**ZNF33A – Zinc finger protein 33A in Homo sapiens**

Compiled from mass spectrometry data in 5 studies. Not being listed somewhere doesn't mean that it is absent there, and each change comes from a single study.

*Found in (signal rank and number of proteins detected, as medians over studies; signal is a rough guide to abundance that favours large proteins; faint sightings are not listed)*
NCI-H660 cells — no. 6400 of 9500 (1 study)

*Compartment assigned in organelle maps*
high-density nucleosol, including ribosome — HCC827 cells, MCF7 cells, NCI-H322 cells
nucleosol — HCC827 cells

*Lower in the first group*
primary B cells isolated from human peripheral blood and cultured | EBV infection (2 days) vs uninfected | 1.4-fold (n=3)
primary B cells isolated from human peripheral blood and cultured | EBV infection (4 days) vs uninfected | 1.6-fold (n=3)
primary B cells isolated from human peripheral blood and cultured | EBV infection (7 days) vs uninfected | 1.7-fold (n=3)
primary B cells isolated from human peripheral blood and cultured | EBV infection (14 days) vs uninfected | 1.7-fold (n=3)
primary B cells isolated from human peripheral blood and cultured | EBV infection (28 days) vs uninfected | 1.6-fold (n=3)
human HEK293T cells | MG132 vs DMSO in complete medium | 1.8-fold (n=4)
human HEK293T cells | MG132 vs DMSO in cysteine-free medium | 2-fold (n=4)
human LNCaP cells | compound T (48 h) vs DMSO | 1.7-fold (n=3)

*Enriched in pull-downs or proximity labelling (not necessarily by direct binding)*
anti-Strep pull-downs from human HEK293 Flp-In T-REx cells inducibly expressing SH-tagged bait | SH-SZT2 pull-down (starved) vs SH-GFP pull-down | quantified only in SZT2 starved (n=6)